## MEFG2 (Elongation factor G-2, mitochondrial), Arabidopsis thaliana

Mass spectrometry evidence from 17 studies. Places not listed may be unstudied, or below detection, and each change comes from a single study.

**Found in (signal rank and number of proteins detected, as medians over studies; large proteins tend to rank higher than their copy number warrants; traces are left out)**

* cell suspension culture	rank 880 of 4800 (1 study)
* root	rank 2100 of 6600 (3 studies, 1900 to 3900)
* seedling	rank 2100 of 6100 (3 studies, 1300 to 4600)
* embryo	rank 1300 of 1900 (1 study)
* cultured cells	rank 2500 of 4700 (2 studies, 700 to 4300)
* seed	rank 5100 of 7800 (1 study)

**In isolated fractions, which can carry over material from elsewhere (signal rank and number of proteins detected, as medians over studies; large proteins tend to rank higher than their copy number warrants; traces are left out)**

* cell suspension culture, soluble fraction	rank 1200 of 6000 (1 study)

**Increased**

* leaves of mature rosette of Arabidopsis thaliana | ciaf1-1 mutant vs wild type Col-0 | 1.6-fold (n=2)

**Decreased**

* Arabidopsis thaliana Col-0 plants | carbon starvation vs control with carbon | 2.3-fold (n=4)
* Arabidopsis thaliana plants | carbon starvation vs control with carbon, in atg5 knockout | 3.4-fold (n=4)
* Arabidopsis thaliana plants | carbon starvation vs control with carbon, in atg7 knockout | 6.9-fold (n=4)
* Arabidopsis thaliana plants | carbon starvation vs control with carbon, in atg8 nine-gene mutant | 4.7-fold (n=4)

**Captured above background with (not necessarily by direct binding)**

* mitochondria from flower buds of Arabidopsis thaliana expressing the IMTACT construct | IMTACT affinity-purified vs crude mitochondrial fraction, flower buds | 2.3-fold (n=4)
* anti-HA pull-downs from mitochondria purified from Arabidopsis thaliana | mtIF3-HA pull-down vs wild-type control pull-down | quantified only in mtIF3-HA (n=2)
* mRACE affinity purifications from seedlings of Arabidopsis thaliana | mRACE pull-down of MTF-labelled mitochondria vs wild-type negative control, seedlings | 5-fold (n=4)